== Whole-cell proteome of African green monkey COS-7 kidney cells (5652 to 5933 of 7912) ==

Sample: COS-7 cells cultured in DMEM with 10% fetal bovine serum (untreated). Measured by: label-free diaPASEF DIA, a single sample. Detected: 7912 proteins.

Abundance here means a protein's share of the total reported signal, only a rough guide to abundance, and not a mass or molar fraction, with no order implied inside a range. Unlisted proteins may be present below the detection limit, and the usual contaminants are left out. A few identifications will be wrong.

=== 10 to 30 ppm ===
{"gene": "A0A0D9R135", "protein_name": "Zinc finger HIT domain-containing protein 3"}
{"gene": "A0A0D9R1J5", "protein_name": "Helicase, lymphoid specific"}
{"gene": "A0A0D9R302", "protein_name": "Cell division protein kinase 5"}
{"gene": "A0A0D9R5Q6", "protein_name": "E2F transcription factor CC-MB domain-containing protein"}
{"gene": "A0A0D9RDV2", "protein_name": "VPS9 domain-containing protein"}
{"gene": "A0A0D9RJH4", "protein_name": "PICALM interacting mitotic regulator"}
{"gene": "A0A0D9RM59", "protein_name": "Histone deacetylase"}
{"gene": "A0A0D9RZR2", "protein_name": "Regulation of nuclear pre-mRNA domain-containing protein 2"}
{"gene": "A0A0D9S948", "protein_name": "SIN3-HDAC complex associated factor"}
{"gene": "A0A0D9SDN7", "protein_name": "Ring finger protein 113B"}
{"gene": "AAR2", "protein_name": "Protein AAR2 homolog"}
{"gene": "ABHD4", "protein_name": "(Lyso)-N-acylphosphatidylethanolamine lipase"}
{"gene": "ACTR6", "protein_name": "Actin-related protein 6"}
{"gene": "ADSSL1", "protein_name": "Adenylosuccinate synthetase isozyme 1"}
{"gene": "AGPAT1", "protein_name": "1-acyl-sn-glycerol-3-phosphate acyltransferase"}
{"gene": "ALDH5A1", "protein_name": "Succinate-semialdehyde dehydrogenase"}
{"gene": "AMBRA1", "protein_name": "Activating molecule in BECN1-regulated autophagy protein 1"}
{"gene": "ANAPC16", "protein_name": "Anaphase-promoting complex subunit 16"}
{"gene": "ANKRD27", "protein_name": "Ankyrin repeat domain-containing protein 27"}
{"gene": "ANKRD28", "protein_name": "Ankyrin repeat domain 28"}
{"gene": "ANKRD50", "protein_name": "Ankyrin repeat domain containing 50"}
{"gene": "APBB1IP", "protein_name": "Amyloid beta A4 precursor protein-binding family B member 1-interacting protein"}
{"gene": "APH1A", "protein_name": "Gamma-secretase subunit APH-1"}
{"gene": "ARHGEF40", "protein_name": "Rho guanine nucleotide exchange factor 40"}
{"gene": "ARIH2", "protein_name": "E3 ubiquitin-protein ligase ARIH2"}
{"gene": "ARL5B", "protein_name": "ADP ribosylation factor like GTPase 5B"}
{"gene": "ARMCX2", "protein_name": "Armadillo repeat containing X-linked 2"}
{"gene": "ASAP3", "protein_name": "Arf-GAP with SH3 domain, ANK repeat and PH domain-containing protein 3"}
{"gene": "ATAD2B", "protein_name": "ATPase family AAA domain containing 2B"}
{"gene": "ATG7", "protein_name": "Ubiquitin-like modifier-activating enzyme ATG7"}
{"gene": "ATM", "protein_name": "Serine-protein kinase ATM"}
{"gene": "ATP11A", "protein_name": "Phospholipid-transporting ATPase"}
{"gene": "ATP9B", "protein_name": "Phospholipid-transporting ATPase"}
{"gene": "ATRX", "protein_name": "Transcriptional regulator ATRX"}
{"gene": "B3GALT6", "protein_name": "Hexosyltransferase"}
{"gene": "B4GALT4", "protein_name": "Beta-1,4-galactosyltransferase"}
{"gene": "B4GALT5", "protein_name": "Beta-1,4-galactosyltransferase"}
{"gene": "BBX", "protein_name": "HMG box transcription factor BBX"}
{"gene": "BLTP3A", "protein_name": "Bridge-like lipid transfer protein family member 3A"}
{"gene": "BOK", "protein_name": "Bcl-2-related ovarian killer protein"}
{"gene": "BORCS7", "protein_name": "BLOC-1-related complex subunit 7"}
{"gene": "BPHL", "protein_name": "Biphenyl hydrolase like"}
{"gene": "BRCC3", "protein_name": "Lys-63-specific deubiquitinase"}
{"gene": "BRIP1", "protein_name": "DNA 5'-3' helicase"}
{"gene": "CAAP1", "protein_name": "Caspase activity and apoptosis inhibitor 1"}
{"gene": "CACNA2D1", "protein_name": "Calcium voltage-gated channel auxiliary subunit alpha2delta 1"}
{"gene": "CAMKK2", "protein_name": "calcium/calmodulin-dependent protein kinase"}
{"gene": "CARNMT1", "protein_name": "Carnosine N-methyltransferase"}
{"gene": "CASC3", "protein_name": "Protein CASC3"}
{"gene": "CCDC8", "protein_name": "Coiled-coil domain containing 8"}
{"gene": "CCNC", "protein_name": "Cyclin-C"}
{"gene": "CCNE1", "protein_name": "Cyclin E1"}
{"gene": "CCNL2", "protein_name": "Cyclin L2"}
{"gene": "CCS", "protein_name": "Copper chaperone for superoxide dismutase"}
{"gene": "CDAN1", "protein_name": "Codanin 1"}
{"gene": "CDR2L", "protein_name": "Cerebellar degeneration related protein 2 like"}
{"gene": "CEP85", "protein_name": "Centrosomal protein 85"}
{"gene": "CERCAM", "protein_name": "Cerebral endothelial cell adhesion molecule"}
{"gene": "CFAP410", "protein_name": "Cilia- and flagella-associated protein 410"}
{"gene": "CGREF1", "protein_name": "Cell growth regulator with EF hand domain protein 1"}
{"gene": "CHCHD4", "protein_name": "Mitochondrial intermembrane space import and assembly protein 40"}
{"gene": "CHD9", "protein_name": "DNA helicase"}
{"gene": "CHEK1", "protein_name": "Serine/threonine-protein kinase CHK1"}
{"gene": "CHFR", "protein_name": "E3 ubiquitin-protein ligase CHFR"}
{"gene": "CHID1", "protein_name": "Chitinase domain-containing protein 1"}
{"gene": "CHST12", "protein_name": "Carbohydrate sulfotransferase"}
{"gene": "CLCN3", "protein_name": "Chloride channel protein"}
{"gene": "CNOT4", "protein_name": "CCR4-NOT transcription complex subunit 4"}
{"gene": "COG4", "protein_name": "Conserved oligomeric Golgi complex subunit 4"}
{"gene": "COMMD1", "protein_name": "COMM domain-containing protein 1"}
{"gene": "CPE", "protein_name": "Carboxypeptidase E"}
{"gene": "CRBN", "protein_name": "Protein cereblon"}
{"gene": "CREBBP", "protein_name": "histone acetyltransferase"}
{"gene": "CSNK1G3", "protein_name": "non-specific serine/threonine protein kinase"}
{"gene": "CTNNAL1", "protein_name": "Alpha-catulin"}
{"gene": "CTU2", "protein_name": "Cytoplasmic tRNA 2-thiolation protein 2"}
{"gene": "CWF19L2", "protein_name": "CWF19-like protein 2"}
{"gene": "CXXC5", "protein_name": "CXXC-type zinc finger protein 5"}
{"gene": "DCAF5", "protein_name": "DDB1- and CUL4-associated factor 5"}
{"gene": "DCAF6", "protein_name": "DDB1- and CUL4-associated factor 6"}
{"gene": "DDX19A", "protein_name": "RNA helicase"}
{"gene": "DENND6A", "protein_name": "DENN domain containing 6A"}
{"gene": "DNM1", "protein_name": "Dynamin-1"}
{"gene": "EEF1AKMT2", "protein_name": "EEF1A lysine methyltransferase 2"}
{"gene": "EFCAB14", "protein_name": "EF-hand calcium binding domain 14"}
{"gene": "ELF2", "protein_name": "E74 like ETS transcription factor 2"}
{"gene": "ELF4", "protein_name": "E74 like ETS transcription factor 4"}
{"gene": "ENTPD6", "protein_name": "nucleoside diphosphate phosphatase"}
{"gene": "EPB41L5", "protein_name": "Band 4.1-like protein 5"}
{"gene": "ETV3", "protein_name": "ETS translocation variant 3"}
{"gene": "F2RL1", "protein_name": "F2R like trypsin receptor 1"}
{"gene": "FAM120B", "protein_name": "Constitutive coactivator of peroxisome proliferator-activated receptor gamma"}
{"gene": "FAM241B", "protein_name": "Family with sequence similarity 241 member B"}
{"gene": "FBXL19", "protein_name": "F-box/LRR-repeat protein 19"}
{"gene": "FERMT1", "protein_name": "FERM domain containing kindlin 1"}
{"gene": "FIRRM", "protein_name": "FIGNL1 interacting regulator of recombination and mitosis"}
{"gene": "FKBPL", "protein_name": "FK506-binding protein-like"}
{"gene": "FKRP", "protein_name": "Ribitol-5-phosphate transferase"}
{"gene": "FUT8", "protein_name": "Alpha-(1,6)-fucosyltransferase"}
{"gene": "GALNT18", "protein_name": "Polypeptide N-acetylgalactosaminyltransferase"}
{"gene": "GALNT7", "protein_name": "Polypeptide N-acetylgalactosaminyltransferase"}
{"gene": "GAMT", "protein_name": "Guanidinoacetate N-methyltransferase"}
{"gene": "GDPD1", "protein_name": "Glycerophosphodiester phosphodiesterase domain containing 1"}
{"gene": "GLCE", "protein_name": "heparosan-N-sulfate-glucuronate 5-epimerase"}
{"gene": "GLUL", "protein_name": "Glutamine synthetase"}
{"gene": "GPN3", "protein_name": "GPN-loop GTPase 3"}
{"gene": "GSDMA", "protein_name": "Gasdermin A"}
{"gene": "GSE1", "protein_name": "Gse1 coiled-coil protein"}
{"gene": "HAUS3", "protein_name": "HAUS augmin like complex subunit 3"}
{"gene": "HDAC7", "protein_name": "Histone deacetylase"}
{"gene": "HIKESHI", "protein_name": "Protein Hikeshi"}
{"gene": "HLCS", "protein_name": "Biotin--protein ligase"}
{"gene": "HMMR", "protein_name": "Hyaluronan mediated motility receptor"}
{"gene": "HOXB6", "protein_name": "Homeobox B6"}
{"gene": "IFRD2", "protein_name": "Interferon-related developmental regulator 2"}
{"gene": "IFT172", "protein_name": "Intraflagellar transport protein 172 homolog"}
{"gene": "IGF1R", "protein_name": "Tyrosine-protein kinase receptor"}
{"gene": "IQCE", "protein_name": "IQ domain-containing protein E"}
{"gene": "ISOC2", "protein_name": "Isochorismatase domain containing 2"}
{"gene": "ITPR2", "protein_name": "Inositol 1,4,5-trisphosphate receptor"}
{"gene": "KAT5", "protein_name": "Histone acetyltransferase KAT5"}
{"gene": "KAT8", "protein_name": "Histone acetyltransferase"}
{"gene": "KATNAL1", "protein_name": "Multifunctional fusion protein"}
{"gene": "KIAA0930", "protein_name": "KIAA0930"}
{"gene": "KIF14", "protein_name": "Kinesin-like protein KIF14"}
{"gene": "KLHDC7A", "protein_name": "Kelch domain containing 7A"}
{"gene": "KLHL11", "protein_name": "Kelch-like protein 11"}
{"gene": "LRIF1", "protein_name": "Ligand dependent nuclear receptor interacting factor 1"}
{"gene": "LZTS1", "protein_name": "Leucine zipper tumor suppressor 1"}
{"gene": "MAGI3", "protein_name": "Membrane-associated guanylate kinase, WW and PDZ domain-containing protein 3"}
{"gene": "MAP2K7", "protein_name": "Dual specificity mitogen-activated protein kinase kinase 7"}
{"gene": "MAP3K7", "protein_name": "Mitogen-activated protein kinase kinase kinase 7"}
{"gene": "MED4", "protein_name": "Mediator of RNA polymerase II transcription subunit 4"}
{"gene": "METTL15", "protein_name": "12S rRNA N(4)-cytidine methyltransferase METTL15"}
{"gene": "MIS18A", "protein_name": "Protein Mis18-alpha"}
{"gene": "MLST8", "protein_name": "Target of rapamycin complex subunit LST8"}
{"gene": "MMADHC", "protein_name": "Metabolism of cobalamin associated D"}
{"gene": "MPHOSPH6", "protein_name": "M-phase phosphoprotein 6"}
{"gene": "MRPS21", "protein_name": "Mitochondrial ribosomal protein S21"}
{"gene": "MTMR1", "protein_name": "phosphatidylinositol-3,5-bisphosphate 3-phosphatase"}
{"gene": "MTMR8", "protein_name": "Myotubularin related protein 8"}
{"gene": "MTRR", "protein_name": "Methionine synthase reductase"}
{"gene": "NAA38", "protein_name": "N-alpha-acetyltransferase 38, NatC auxiliary subunit"}
{"gene": "NAGA", "protein_name": "Alpha-galactosidase"}
{"gene": "NCKIPSD", "protein_name": "NCK interacting protein with SH3 domain"}
{"gene": "NDUFAF8", "protein_name": "NADH:ubiquinone oxidoreductase complex assembly factor 8"}
{"gene": "NET1", "protein_name": "Neuroepithelial cell transforming 1"}
{"gene": "NFXL1", "protein_name": "Nuclear transcription factor, X-box binding like 1"}
{"gene": "NGRN", "protein_name": "Neugrin"}
{"gene": "NHEJ1", "protein_name": "Non-homologous end-joining factor 1"}
{"gene": "NMI", "protein_name": "N-myc and STAT interactor"}
{"gene": "NR1H2", "protein_name": "Nuclear receptor subfamily 1 group H member 2"}
{"gene": "NR2C2", "protein_name": "Nuclear receptor subfamily 2 group C member 2"}
{"gene": "NR2F2", "protein_name": "Nuclear receptor subfamily 2 group F member 2"}
{"gene": "NRDE2", "protein_name": "Nuclear exosome regulator NRDE2"}
{"gene": "NT5E", "protein_name": "5'-nucleotidase"}
{"gene": "NUB1", "protein_name": "NEDD8 ultimate buster 1"}
{"gene": "NUDT12", "protein_name": "NAD-capped RNA hydrolase NUDT12"}
{"gene": "OBI1", "protein_name": "ORC ubiquitin ligase 1"}
{"gene": "ODR4", "protein_name": "Protein odr-4 homolog"}
{"gene": "OSBPL10", "protein_name": "Oxysterol-binding protein"}
{"gene": "OTULINL", "protein_name": "OTU deubiquitinase with linear linkage specificity like"}
{"gene": "PAK1", "protein_name": "non-specific serine/threonine protein kinase"}
{"gene": "PDSS1", "protein_name": "All trans-polyprenyl-diphosphate synthase PDSS1"}
{"gene": "PEX19", "protein_name": "Peroxisomal biogenesis factor 19"}
{"gene": "PFKFB4", "protein_name": "6-phosphofructo-2-kinase/fructose-2,6-biphosphatase 4"}
{"gene": "PGAP1", "protein_name": "GPI inositol-deacylase"}
{"gene": "PHLDA2", "protein_name": "Pleckstrin homology-like domain family A member 2"}
{"gene": "PHLPP1", "protein_name": "protein-serine/threonine phosphatase"}
{"gene": "PIAS4", "protein_name": "E3 SUMO-protein ligase PIAS4"}
{"gene": "PID1", "protein_name": "PTB-containing, cubilin and LRP1-interacting protein"}
{"gene": "PIK3C2B", "protein_name": "Phosphatidylinositol-4-phosphate 3-kinase catalytic subunit type 2 beta"}
{"gene": "PIKFYVE", "protein_name": "1-phosphatidylinositol 3-phosphate 5-kinase"}
{"gene": "PIR", "protein_name": "Pirin"}
{"gene": "PKN3", "protein_name": "Serine/threonine-protein kinase N3"}
{"gene": "PLEKHG2", "protein_name": "Pleckstrin homology and RhoGEF domain containing G2"}
{"gene": "PLEKHG3", "protein_name": "Pleckstrin homology and RhoGEF domain containing G3"}
{"gene": "PNPO", "protein_name": "Pyridoxine-5'-phosphate oxidase"}
{"gene": "POLR3E", "protein_name": "RNA polymerase III subunit E"}
{"gene": "POMK", "protein_name": "Protein O-mannose kinase"}
{"gene": "POP5", "protein_name": "Ribonuclease P/MRP protein subunit POP5"}
{"gene": "POT1", "protein_name": "Protection of telomeres protein 1"}
{"gene": "PPCDC", "protein_name": "Phosphopantothenoylcysteine decarboxylase"}
{"gene": "PPP1R14C", "protein_name": "Protein phosphatase 1 regulatory subunit 14"}
{"gene": "PPP1R37", "protein_name": "Protein phosphatase 1 regulatory subunit 37"}
{"gene": "PPP2R2D", "protein_name": "Serine/threonine-protein phosphatase 2A 55 kDa regulatory subunit B"}
{"gene": "PPP2R3C", "protein_name": "Serine/threonine-protein phosphatase 2A regulatory subunit B'' subunit gamma"}
{"gene": "PSEN1", "protein_name": "Presenilin"}
{"gene": "PSMC3IP", "protein_name": "Homologous-pairing protein 2 homolog"}
{"gene": "PXDN", "protein_name": "Peroxidasin"}
{"gene": "QRSL1", "protein_name": "Glutamyl-tRNA(Gln) amidotransferase subunit A, mitochondrial"}
{"gene": "RAD1", "protein_name": "Cell cycle checkpoint protein RAD1"}
{"gene": "RAD54B", "protein_name": "DNA repair and recombination protein RAD54B"}
{"gene": "RALGAPA1", "protein_name": "Ral GTPase activating protein catalytic subunit alpha 1"}
{"gene": "RASSF2", "protein_name": "Ras association domain family member 2"}
{"gene": "RBPMS2", "protein_name": "RNA binding protein, mRNA processing factor 2"}
{"gene": "RGL2", "protein_name": "Ral guanine nucleotide dissociation stimulator-like 2"}
{"gene": "RGP1", "protein_name": "RGP1 homolog, RAB6A GEF complex partner 1"}
{"gene": "RMND5A", "protein_name": "RING-type E3 ubiquitin transferase"}
{"gene": "RNF216", "protein_name": "E3 ubiquitin-protein ligase RNF216"}
{"gene": "RNF34", "protein_name": "E3 ubiquitin-protein ligase RNF34"}
{"gene": "RPIA", "protein_name": "Ribose-5-phosphate isomerase"}
{"gene": "RPS6KC1", "protein_name": "Ribosomal protein S6 kinase delta-1"}
{"gene": "RSBN1", "protein_name": "Round spermatid basic protein 1"}
{"gene": "RSPRY1", "protein_name": "Ring finger and SPRY domain containing 1"}
{"gene": "RUFY2", "protein_name": "RUN and FYVE domain-containing protein 2"}
{"gene": "SAP30L", "protein_name": "Histone deacetylase complex subunit SAP30L"}
{"gene": "SCFD2", "protein_name": "Sec1 family domain containing 2"}
{"gene": "SEC14L1", "protein_name": "SEC14-like protein 1"}
{"gene": "SEC14L2", "protein_name": "SEC14 like lipid binding 2"}
{"gene": "SEPTIN6", "protein_name": "Septin"}
{"gene": "SIX5", "protein_name": "SIX homeobox 5"}
{"gene": "SLBP", "protein_name": "Stem-loop histone mRNA binding protein"}
{"gene": "SLC15A4", "protein_name": "Solute carrier family 15 member 4"}
{"gene": "SLC22A17", "protein_name": "Solute carrier family 22 member 17"}
{"gene": "SLC30A9", "protein_name": "Proton-coupled zinc antiporter SLC30A9, mitochondrial"}
{"gene": "SLC35E1", "protein_name": "Solute carrier family 35 member E1"}
{"gene": "SLC38A2", "protein_name": "Sodium-coupled neutral amino acid symporter 2"}
{"gene": "SLMAP", "protein_name": "Sarcolemmal membrane-associated protein"}
{"gene": "SLU7", "protein_name": "Pre-mRNA-splicing factor SLU7"}
{"gene": "SMIM12", "protein_name": "Small integral membrane protein 12"}
{"gene": "SNX11", "protein_name": "Sorting nexin 11"}
{"gene": "SPRY4", "protein_name": "Sprouty RTK signaling antagonist 4"}
{"gene": "STARD4", "protein_name": "StAR-related lipid transfer protein 4"}
{"gene": "STK17A", "protein_name": "Serine/threonine-protein kinase 17A"}
{"gene": "STK19", "protein_name": "Serine/threonine kinase 19"}
{"gene": "STXBP5", "protein_name": "Syntaxin-binding protein 5"}
{"gene": "TADA3", "protein_name": "Transcriptional adapter 3"}
{"gene": "TANGO2", "protein_name": "Transport and golgi organization 2 homolog"}
{"gene": "TAZ", "protein_name": "Tafazzin family protein"}
{"gene": "TBC1D24", "protein_name": "TBC1 domain family member 24"}
{"gene": "TCF7L2", "protein_name": "Transcription factor 7 like 2"}
{"gene": "TEAD3", "protein_name": "Transcriptional enhancer factor TEF-5"}
{"gene": "TEX2", "protein_name": "Testis expressed 2"}
{"gene": "TGFBR2", "protein_name": "TGF-beta receptor type-2"}
{"gene": "THNSL1", "protein_name": "Threonine synthase like 1"}
{"gene": "TIPIN", "protein_name": "TIMELESS-interacting protein"}
{"gene": "TJAP1", "protein_name": "Tight junction associated protein 1"}
{"gene": "TLE2", "protein_name": "TLE family member 2, transcriptional corepressor"}
{"gene": "TMBIM6", "protein_name": "Bax inhibitor 1"}
{"gene": "TMEM127", "protein_name": "Transmembrane protein 127"}
{"gene": "TMEM50A", "protein_name": "Transmembrane protein 50A"}
{"gene": "TMEM68", "protein_name": "Transmembrane protein 68"}
{"gene": "TNFAIP8L1", "protein_name": "Tumor necrosis factor alpha-induced protein 8-like protein 1"}
{"gene": "TNFSF9", "protein_name": "TNF superfamily member 9"}
{"gene": "TNRC6B", "protein_name": "Trinucleotide repeat containing adaptor 6B"}
{"gene": "TOMM6", "protein_name": "Translocase of outer mitochondrial membrane 6"}
{"gene": "TOP3B", "protein_name": "DNA topoisomerase"}
{"gene": "TP73", "protein_name": "Tumor protein p73"}
{"gene": "TRIAP1", "protein_name": "TP53 regulated inhibitor of apoptosis 1"}
{"gene": "TRMT11", "protein_name": "tRNA (guanine(10)-N(2))-methyltransferase TRMT11"}
{"gene": "TSC1", "protein_name": "TSC complex subunit 1"}
{"gene": "TSC2", "protein_name": "Tuberin"}
{"gene": "TTPAL", "protein_name": "Alpha tocopherol transfer protein like"}
{"gene": "TUT7", "protein_name": "RNA uridylyltransferase"}
{"gene": "TXNRD2", "protein_name": "thioredoxin-disulfide reductase"}
{"gene": "UBR1", "protein_name": "E3 ubiquitin-protein ligase"}
{"gene": "UFSP2", "protein_name": "Ufm1-specific protease 2"}
{"gene": "ULK3", "protein_name": "Serine/threonine-protein kinase ULK3"}
{"gene": "UQCC1", "protein_name": "Ubiquinol-cytochrome c reductase complex assembly factor 1"}
{"gene": "USP19", "protein_name": "Ubiquitin carboxyl-terminal hydrolase 19"}
{"gene": "USP3", "protein_name": "Ubiquitin carboxyl-terminal hydrolase"}
{"gene": "VEZT", "protein_name": "Vezatin"}
{"gene": "VPS50", "protein_name": "VPS50 subunit of EARP/GARPII complex"}
{"gene": "VRK2", "protein_name": "Serine/threonine-protein kinase VRK2"}
{"gene": "WDR47", "protein_name": "WD repeat domain 47"}
{"gene": "WDR83", "protein_name": "WD repeat domain-containing protein 83"}
{"gene": "WLS", "protein_name": "Wnt ligand secretion mediator"}
{"gene": "ZBTB33", "protein_name": "Transcriptional regulator Kaiso"}
{"gene": "ZFAND2B", "protein_name": "Zinc finger AN1-type containing 2B"}
{"gene": "ZFTRAF1", "protein_name": "Zinc finger TRAF-type-containing protein 1"}
{"gene": "ZFY", "protein_name": "Zinc finger protein Y-linked"}
{"gene": "ZFYVE21", "protein_name": "Zinc finger FYVE-type containing 21"}
{"gene": "ZNF189", "protein_name": "Zinc finger protein 189"}
{"gene": "ZNF316", "protein_name": "Zinc finger protein 316"}
{"gene": "ZNF358", "protein_name": "Zinc finger protein 358"}
{"gene": "ZNF580", "protein_name": "Zinc finger protein 580"}
{"gene": "ZNF724", "protein_name": "Zinc finger protein 724"}
{"gene": "ZNF8", "protein_name": "Zinc finger protein 8"}
{"gene": "ZNF827", "protein_name": "Zinc finger protein 827"}
{"gene": "ZSCAN26", "protein_name": "Zinc finger and SCAN domain containing 26"}
{"gene": "ZZEF1", "protein_name": "Zinc finger ZZ-type and EF-hand domain containing 1"}